NDRG family member 4 (NDRG4) in Bos taurus [Q0VCK8]

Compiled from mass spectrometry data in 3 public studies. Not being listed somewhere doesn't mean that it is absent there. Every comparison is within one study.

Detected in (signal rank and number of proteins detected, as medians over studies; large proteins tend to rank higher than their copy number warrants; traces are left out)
- arcuate nucleus: rank 2600 of 4300 (1 study)

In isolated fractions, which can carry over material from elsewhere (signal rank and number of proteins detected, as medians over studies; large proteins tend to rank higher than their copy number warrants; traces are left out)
- vitreous humor, extracellular vesicles: rank 210 of 970 (1 study)
- rod outer segments, membranes: rank 460 of 2900 (1 study)